== SYTL1 (Synaptotagmin like 1), Sus scrofa ==

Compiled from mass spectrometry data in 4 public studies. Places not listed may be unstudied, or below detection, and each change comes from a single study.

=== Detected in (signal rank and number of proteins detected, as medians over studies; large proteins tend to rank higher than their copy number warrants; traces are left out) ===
  pancreas [no. 1700 of 6500 (2 studies, 1200 to 2100)]
  pancreatic ductal organoids [no. 4700 of 8300 (1 study)]

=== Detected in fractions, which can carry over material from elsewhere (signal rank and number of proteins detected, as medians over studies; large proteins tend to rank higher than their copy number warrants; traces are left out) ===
  gastric parietal cells, tubulovesicles [no. 560 of 2400 (1 study)]
  gastric parietal cells, stimulation-associated vesicles [no. 620 of 2400 (1 study)]